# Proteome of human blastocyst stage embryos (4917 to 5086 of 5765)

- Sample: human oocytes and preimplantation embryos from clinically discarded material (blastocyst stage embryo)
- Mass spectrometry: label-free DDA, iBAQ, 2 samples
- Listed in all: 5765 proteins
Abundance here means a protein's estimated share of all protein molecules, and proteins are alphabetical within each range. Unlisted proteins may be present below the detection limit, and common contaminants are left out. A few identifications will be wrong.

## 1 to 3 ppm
- AASS Alpha-aminoadipic semialdehyde synthase, mitochondrial
- ADAM9 Disintegrin and metalloproteinase domain-containing protein 9
- ADGRL2 Adhesion G protein-coupled receptor L2
- AEBP2 Zinc finger protein AEBP2
- AGFG1 Arf-GAP domain and FG repeat-containing protein 1
- AHDC1 Transcription factor Gibbin
- AKAP13 A-kinase anchor protein 13
- AKAP9 A-kinase anchor protein 9
- ALMS1 Centrosome-associated protein ALMS1
- ANAPC1 Anaphase-promoting complex subunit 1
- ANAPC10 Anaphase-promoting complex subunit 10
- ARHGEF6 Rho guanine nucleotide exchange factor 6
- ARID3B AT-rich interactive domain-containing protein 3B
- ATP13A3 Polyamine-transporting ATPase 13A3
- ATXN2 Ataxin-2
- BAZ2B Bromodomain adjacent to zinc finger domain protein 2B
- BBX HMG box transcription factor BBX
- BIRC6 Dual E2 ubiquitin-conjugating enzyme/E3 ubiquitin-protein ligase BIRC6
- BRCA1 Breast cancer type 1 susceptibility protein
- C5orf34 Uncharacterized protein C5orf34
- CALB2 Calretinin
- CAMLG Guided entry of tail-anchored proteins factor CAMLG
- CARD11 Caspase recruitment domain-containing protein 11
- CAVIN1 Caveolae-associated protein 1
- CCDC117 Coiled-coil domain-containing protein 117
- CCDC61 Centrosomal protein CCDC61
- CCDC71L Coiled-coil domain-containing protein 71L
- CDK5RAP1 Mitochondrial tRNA methylthiotransferase CDK5RAP1
- CHAF1A Chromatin assembly factor 1 subunit A
- CHD3 Chromodomain-helicase-DNA-binding protein 3
- CLCN3 H(+)/Cl(-) exchange transporter 3
- CLCN6 H(+)/Cl(-) exchange transporter 6
- CRYBB1 Beta-crystallin B1
- CTNNAL1 Alpha-catulin
- CUX2 Homeobox protein cut-like 2
- DAB2IP Disabled homolog 2-interacting protein
- DCAF6 DDB1- and CUL4-associated factor 6
- DDHD1 Phospholipase DDHD1
- DHRS1 Dehydrogenase/reductase SDR family member 1
- DMXL1 DmX-like protein 1
- DST Dystonin
- DYSF Dysferlin
- ELMO2 Engulfment and cell motility protein 2
- ERCC8 DNA excision repair protein ERCC-8
- ESYT1 Extended synaptotagmin-1
- EXOC7 Exocyst complex component 7
- FAM3A Protein FAM3A
- FANCG Fanconi anemia group G protein
- FAR2 Fatty acyl-CoA reductase 2
- FEM1A Protein fem-1 homolog A
- FHIP2A FHF complex subunit HOOK interacting protein 2A
- FKBP5 Peptidyl-prolyl cis-trans isomerase FKBP5
- FKBP8 Peptidyl-prolyl cis-trans isomerase FKBP8
- FURIN Furin
- GIGYF2 GRB10-interacting GYF protein 2
- GPC1 Glypican-1
- GPRASP3 G protein-coupled receptor associated sorting protein 3
- IFRD1 Interferon-related developmental regulator 1
- IFT140 Intraflagellar transport protein 140 homolog
- IFT172 Intraflagellar transport protein 172 homolog
- IGF2R Cation-independent mannose-6-phosphate receptor
- IL17RD Interleukin-17 receptor D
- IPO13 Importin-13
- KANSL2 KAT8 regulatory NSL complex subunit 2
- KIAA2013 Uncharacterized protein KIAA2013
- KIT Mast/stem cell growth factor receptor Kit
- LAMB2 Laminin subunit beta-2
- LAMC3 Laminin subunit gamma-3
- LARP4B La-related protein 4B
- LMBR1L Protein LMBR1L
- MAGI1 Membrane-associated guanylate kinase, WW and PDZ domain-containing protein 1
- MAN2A1 Alpha-mannosidase 2
- MAPK8 Mitogen-activated protein kinase 8
- MARK4 MAP/microtubule affinity-regulating kinase 4
- MED27 Mediator of RNA polymerase II transcription subunit 27
- MISP3 Uncharacterized protein MISP3
- MME Neprilysin
- MUL1 Mitochondrial ubiquitin ligase activator of NFKB 1
- NAA35 N-alpha-acetyltransferase 35, NatC auxiliary subunit
- NAP1L3 Nucleosome assembly protein 1-like 3
- NARF Nuclear prelamin A recognition factor
- NDE1 Nuclear distribution protein nudE homolog 1
- NHEJ1 Non-homologous end-joining factor 1
- NID1 Nidogen-1
- NOM1 Nucleolar MIF4G domain-containing protein 1
- NOTCH1 Neurogenic locus notch homolog protein 1
- NRXN1 Neurexin-1
- NUMB Protein numb homolog
- NUP58 Nucleoporin p58/p45
- OLFM2 Noelin-2
- PANK1 Pantothenate kinase 1
- PAQR3 Progestin and adipoQ receptor family member 3
- PATJ InaD-like protein
- PCID2 PCI domain-containing protein 2
- PDSS1 All trans-polyprenyl-diphosphate synthase PDSS1
- PHAX Phosphorylated adapter RNA export protein
- PLA2G6 85/88 kDa calcium-independent phospholipase A2
- PLD3 5'-3' exonuclease PLD3
- PML Protein PML
- PNMT Phenylethanolamine N-methyltransferase
- POLD1 DNA polymerase delta catalytic subunit
- POLR1A DNA-directed RNA polymerase I subunit RPA1
- POLR1F DNA-directed RNA polymerase I subunit RPA43
- POMT1 Protein O-mannosyl-transferase 1
- PPHLN1 Periphilin-1
- PPM1H Protein phosphatase 1H
- PPP2R5E Serine/threonine-protein phosphatase 2A 56 kDa regulatory subunit epsilon isoform
- PPP3CA Protein phosphatase 3 catalytic subunit alpha
- PRCC Proline-rich protein PRCC
- PREPL Prolyl endopeptidase-like
- PRKD3 Serine/threonine-protein kinase D3
- PSMF1 Proteasome inhibitor PI31 subunit
- RASA1 Ras GTPase-activating protein 1
- RCN3 Reticulocalbin-3
- RDH14 Retinol dehydrogenase 14
- RFXANK DNA-binding protein RFXANK
- RGPD2/RGPD1 RANBP2-like and GRIP domain-containing protein 2
- RHBDF2 Inactive rhomboid protein 2
- RHEB GTP-binding protein Rheb
- RIGI Antiviral innate immune response receptor RIG-I
- RIOK1 Serine/threonine-protein kinase RIO1
- RPGRIP1L Protein fantom
- SAMD4B Protein Smaug homolog 2
- SEC14L1 SEC14-like protein 1
- SEMA4C Semaphorin-4C
- SETD1A Histone-lysine N-methyltransferase SETD1A
- SFXN2 Sideroflexin-2
- SFXN4 Sideroflexin-4
- SHROOM4 Protein Shroom4
- SIN3B Paired amphipathic helix protein Sin3b
- SIRPA/SIRPB1 Tyrosine-protein phosphatase non-receptor type substrate 1
- SLX4 Structure-specific endonuclease subunit SLX4
- SMPDL3B Acid sphingomyelinase-like phosphodiesterase 3b
- SNRNP48 U11/U12 small nuclear ribonucleoprotein 48 kDa protein
- SNX29 Sorting nexin-29
- STEEP1 STING ER exit protein
- SUGP1 SURP and G-patch domain-containing protein 1
- SYNRG Synergin gamma
- TAF1B TATA box-binding protein-associated factor RNA polymerase I subunit B
- TAF3 Transcription initiation factor TFIID subunit 3
- TARBP1 tRNA (guanosine(18)-2'-O)-methyltransferase TARBP1
- TCP11L1 T-complex protein 11-like protein 1
- TFCP2L1 Transcription factor CP2-like protein 1
- TGFBRAP1 Transforming growth factor-beta receptor-associated protein 1
- THAP9 DNA transposase THAP9
- TMEM132B Transmembrane protein 132B
- TMEM223 Transmembrane protein 223
- TMX3 Protein disulfide-isomerase TMX3
- TOPORS E3 ubiquitin-protein ligase Topors
- TRIM39 E3 ubiquitin-protein ligase TRIM39
- TRIP11 Thyroid receptor-interacting protein 11
- TSC1 Hamartin
- TUBGCP4 Gamma-tubulin complex component 4
- USE1 Vesicle transport protein USE1
- USP48 Ubiquitin carboxyl-terminal hydrolase 48
- UXS1 UDP-glucuronic acid decarboxylase 1
- WARS2 Tryptophan--tRNA ligase, mitochondrial
- WDR41 WD repeat-containing protein 41
- WDR6 tRNA (34-2'-O)-methyltransferase regulator WDR6
- WDSUB1 WD repeat, SAM and U-box domain-containing protein 1
- WIPI2 WD repeat domain phosphoinositide-interacting protein 2
- WWP2 NEDD4-like E3 ubiquitin-protein ligase WWP2
- YTHDC2 3'-5' RNA helicase YTHDC2
- ZBTB33 Transcriptional regulator Kaiso
- ZNF780B Zinc finger protein 780B
- ZNF800 Zinc finger protein 800
- ZNF865 Zinc finger protein 865
- ZNF92 Zinc finger protein 92
- ZNF93 Zinc finger protein 93
- ZSWIM6 Zinc finger SWIM domain-containing protein 6